== Grpel2 (GrpE protein homolog 2, mitochondrial), Mus musculus ==

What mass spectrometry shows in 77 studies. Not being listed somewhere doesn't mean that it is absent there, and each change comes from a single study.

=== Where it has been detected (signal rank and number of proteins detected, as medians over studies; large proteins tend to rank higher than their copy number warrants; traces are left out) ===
• Hepa 1-6 cells | rank 1900 of 6100 (2 studies, 690 to 3100)
• hematopoietic progenitor cells | rank 2500 of 6600 (1 study)
• KP-1 cells | rank 1900 of 3600 (1 study)
• mini-oocytes | rank 2500 of 6000 (1 study)
• mIMCD3 cells | rank 2500 of 5400 (1 study)
• pancreatic cancer organoids | rank 2500 of 5100 (1 study)
• KPK cells | rank 2100 of 3700 (1 study)
• testis | rank 3400 of 8600 (1 study)
• Neuro-2a cells | rank 3200 of 7200 (2 studies, 3000 to 3500)
• embryonic stem cells | rank 2800 of 5200 (13 studies, middle half 2500 to 3500)
• activated CD4+ T cells | rank 2600 of 4400 (1 study)
• hepatoma cells | rank 3700 of 8600 (1 study)
• CD8+ T cells | rank 3600 of 7900 (1 study)
• somites | rank 3700 of 7500 (1 study)
• BV-2 cells | rank 3900 of 8100 (1 study)
• lung fibroblasts | rank 3700 of 7100 (1 study)
• posterior presomitic mesoderm | rank 3800 of 7400 (1 study)
• anterior presomitic mesoderm | rank 3900 of 7500 (1 study)
• pluripotent stem cells | rank 3800 of 7000 (1 study)
• colon epithelium (Mus musculus with Citrobacter rodentium) | rank 3600 of 6300 (1 study)
• cortical neurons | rank 3700 of 6000 (1 study)
• spinal cord stem cell cultures | rank 4300 of 7700 (1 study)
• NIH-3T3 cells | rank 4100 of 6800 (1 study)
• immortalized bone marrow-derived macrophages | rank 4100 of 6300 (1 study)
• pancreatic cancer cells | rank 4700 of 7100 (1 study)
• stomach | rank 4800 of 7100 (1 study)
• MIN6 cells | rank 5200 of 8300 (1 study)
• embryonic fibroblasts | rank 4900 of 7300 (6 studies, 2500 to 5400)
• Th2 cells | rank 4900 of 7200 (1 study)
• activated B cells | rank 5100 of 7800 (2 studies, 4600 to 5600)
• IMG microglial cells | rank 5200 of 8100 (1 study)
• intestinal epithelial cells | rank 5000 of 7300 (1 study)
• B cells | rank 5100 of 7500 (1 study)
• colon epithelial cells | rank 5300 of 7700 (1 study)
• blood progenitor cells | rank 5600 of 8300 (1 study)

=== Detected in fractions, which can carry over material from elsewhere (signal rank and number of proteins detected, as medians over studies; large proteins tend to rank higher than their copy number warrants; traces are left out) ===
• bone marrow, membranes | rank 1800 of 8900 (1 study)

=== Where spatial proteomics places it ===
• mitochondrion | E14TG2a cells

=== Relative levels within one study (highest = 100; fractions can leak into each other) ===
• BV-2 cells 100, microglia 2
• fractions of 4T1 cells: blebbisomes 100, motile vesicles 42, large extracellular vesicles 3

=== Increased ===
• LPS + IL-4 stimulation vs naive [primary B cells from mouse lymph nodes, activated in culture]: 5.2x (n=3)
• activated vs naive [primary B cells from mouse lymph nodes]: 6.2x (n=3)
• LPS and IL-4 (24 h) vs naive [CD19+ B cells sorted from lymph nodes of adult C57BL/6 mice]: 4.6x (n=3)
• TLR9 ligand added vs none, in wild-type B cells stimulated with anti-IgM and anti-CD40 [splenic CD23+ B cells from mice, purified and stimulated in vitro]: 2.7x (n=4)
• TLR9 ligand added vs none, in Rock1 knockout B cells stimulated with anti-IgM and anti-CD40 [splenic CD23+ B cells from mice, purified and stimulated in vitro]: 2.7x (n=4)
• anti-CD40 (40 h) vs naive [B cells purified from lymph nodes of adult C57BL/6 mice]: 2.2x (n=3)
• anti-CD40 + IL-4 (40 h) vs naive [B cells purified from lymph nodes of adult C57BL/6 mice]: 5.3x (n=3)
• anti-IgM (40 h) vs naive [B cells purified from lymph nodes of adult C57BL/6 mice]: 3.7x (n=3)
• anti-IgM + anti-CD40 (40 h) vs naive [B cells purified from lymph nodes of adult C57BL/6 mice]: 5.7x (n=3); this study has 2 more such comparisons
• CD3/CD28 activation for 24 h vs non-stimulated, empty vector [primary CD4+ T cells from mice transduced with an empty vector]: 4.1x (n=4)
• CD3/CD28 activation for 48 h vs non-stimulated, empty vector [primary CD4+ T cells from mice transduced with an empty vector]: 5.1x (n=4)
• CD3/CD28 stimulation for 48 h vs not stimulated, Foxk1 knockout [CD8+ T cells from wild-type mice]: 5.2x (n=4)
• day 3 vs day 0 of reprogramming, wild-type [mouse embryonic fibroblasts and early iPSC colonies during reprogramming with Yamanaka factors]: 5.3x (n=3)
• day 3 vs day 0 of reprogramming, CYLD-deficient [mouse embryonic fibroblasts and early iPSC colonies during reprogramming with Yamanaka factors]: 1.7x (n=3)
• Clpp knockout vs control, both with non-targeting siRNA [immortalized mouse embryonic fibroblasts]: quantified only in CLPP KO (n=3)
• Lonp1 siRNA knockdown (48 h) vs non-targeting siRNA [immortalized mouse embryonic fibroblasts]: quantified only in LONP1 KD (n=3)
• Clpp knockout plus Lonp1 knockdown vs control [immortalized mouse embryonic fibroblasts]: quantified only in CLPP KO + LONP1 KD (n=3)
• Lonp1 siRNA knockdown vs non-targeting siRNA, both in Clpp knockout cells [immortalized mouse embryonic fibroblasts]: 2.3x (n=3)
• epiblast-like stem cells (72 h) vs 2iL ground state [mouse E14Tg2a embryonic stem cells]: 1.6x (n=3)
• Ssbp1 knockout vs control [ultrapure mitochondria isolated from hearts of 11-week-old mice]: 4.8x (n=5)
• Ssbp1 knockout vs control [ultrapure mitochondria isolated from hearts of 17-week-old mice]: 13x (n=5)
• LPS (24 h) vs untreated, in wild type cells [immortalized adult-derived mouse microglial (IMG) cells]: 1.8x (n=3)
• LPS (24 h) vs untreated, in Kdm5b knockout cells [immortalized adult-derived mouse microglial (IMG) cells]: 1.8x (n=3)
• LPS (24 h) vs untreated [immortalized mouse macrophages (wild type)]: 2.8x (n=3)
• LPS (24 h) vs untreated, in MARCKS knockout cells [immortalized mouse macrophages with CRISPR MARCKS knockout]: 2.3x (n=3)
• IMT vs vehicle, both on a chow diet [ultrapure mitochondria isolated from liver of adult male C57BL/6N mice on a chow diet]: 2.4x (n=3)
• liver-specific Lonp1 knockout vs wild type [liver of mice]: 27x (n=3)
• osmotic stress (sucrose 450 mosm/L, 24 h) vs control medium, both mock transfected [mouse embryonic fibroblast (MEF) cells]: quantified only in mock osmotic (n=5)
• osmotic stress (sucrose 450 mosm/L, 24 h) vs control medium, both Bpgm knockdown [mouse embryonic fibroblast (MEF) cells]: 2.8x (n=5)
• Erk1 R84S vs wild-type Erk1, day 3 [NIH3T3 mouse fibroblast stable clones expressing human Erk1]: 2.4x (n=3)
• 24 h 2D culture of primary hepatocytes vs whole liver [primary hepatocytes isolated from liver of adult male C57BL/6NTac mice and 2D-cultured vs liver of adult male C57BL/6NTac mice]: 4.9x (n=8)
• imiquimod with vehicle gel vs vehicle gel only [back skin of adult mice]: 1.7x (n=6)

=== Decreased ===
• Compound 27 Elovl1 inhibitor (5 days) vs vehicle [cytoplasmic fraction of bone marrow cells from INR leukemic mice co-cultured with bone marrow endothelial cells]: 1.6x (n=3)
• Zbed6 knockout vs wild type [C2C12 mouse myoblast cells]: 1.6x
• PD184352 (2 uM) vs no inhibitor, both GP33-stimulated for 24 h [CD8 T cells sorted from lymph nodes of P14 TCR-transgenic mice after in vitro peptide stimulation]: 1.6x (n=3)
• Usp30 knockout vs wild type, both restimulated with anti-CD3 for 4.5 h [in vitro activated cytotoxic T lymphocytes from mouse, maintained in IL-2]: 1.7x (n=4)
• cycloheximide vs none, during 4.5 h anti-CD3 restimulation, wild type [in vitro activated cytotoxic T lymphocytes from mouse, maintained in IL-2]: 4.9x (n=4)
• 200 nM halofuginone (5 h) vs untreated, in eIF2α S/S cells [mouse embryonic fibroblasts with wild-type eIF2α (S/S)]: 1.4x (n=2)
• 200 nM halofuginone (5 h) vs untreated, in eIF2α A/A cells [mouse embryonic fibroblasts with non-phosphorylatable eIF2α (S51A, A/A)]: 1.6x (n=2)
• Elp3 knockout vs control, both DMSO [mouse EPP2 pancreatic cancer cells with doxycycline-induced Cas9]: 1.9x (n=5)
• Ctu1 knockout vs control, both with 50 nM rapamycin [mouse EPP2 pancreatic cancer cells with doxycycline-induced Cas9]: 1.6x (n=5)
• Elp3 knockout vs control, both with 50 nM rapamycin [mouse EPP2 pancreatic cancer cells with doxycycline-induced Cas9]: 1.8x (n=5)
• 48 h vs 0 h [mouse embryonic stem cell-derived gastruloids]: 1.5x (n=3)
• 96 h vs 0 h [mouse embryonic stem cell-derived gastruloids]: 2x (n=3)
• 120 h vs 0 h [mouse embryonic stem cell-derived gastruloids]: 1.7x (n=3)
• 72 h vs 0 h [mouse embryonic stem cell-derived gastruloids]: 2.2x (n=3)
• differentiated enterocyte-like state (Wnt inhibition with IWP-2) vs crypt-like state (Wnt stimulation with CHIR99021) [mini-gut organoids grown from mouse Lgr5+ intestinal stem cells in Matrigel]: 4.2x (n=3)
• differentiated (Wnt inhibition, IWP-2) vs crypt-like (Wnt stimulation, CHIR99021) [mini-gut organoids grown in Matrigel from mouse Lgr5+ intestinal stem cells]: 4x (n=3)
• IgE and IL-33 vs untreated [cultured primary mouse mast cells]: 2.6x (n=4)
• heat stress vs control [mouse RAW264.7 macrophage cells]: 2.9x (n=3)
• zileuton vs vehicle gel, both with imiquimod [back skin of adult mice]: 1.8x (n=6)
• cligosiban vs vehicle gel, both with imiquimod [back skin of adult mice]: 1.7x (n=6)

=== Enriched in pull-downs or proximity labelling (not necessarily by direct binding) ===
• 10 µM sterculic acid vs vehicle, no LPS [streptavidin pull-downs of biotin-tetrazine clicked proteins from mouse DC2.4 dendritic cells]: 3.9x (n=3)
• 10 µM sterculic acid vs vehicle, both after 100 ng/mL LPS for 24 h [streptavidin pull-downs of biotin-tetrazine clicked proteins from mouse DC2.4 dendritic cells]: 4x (n=3)

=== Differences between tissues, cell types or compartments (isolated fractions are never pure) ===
• MoVes vs small EVs [extracellular vesicles from mouse 4T1 breast cancer cells]: quantified only in MoVes (n=3)
• MoVes vs large EVs [extracellular vesicles from mouse 4T1 breast cancer cells]: 11x higher (n=3)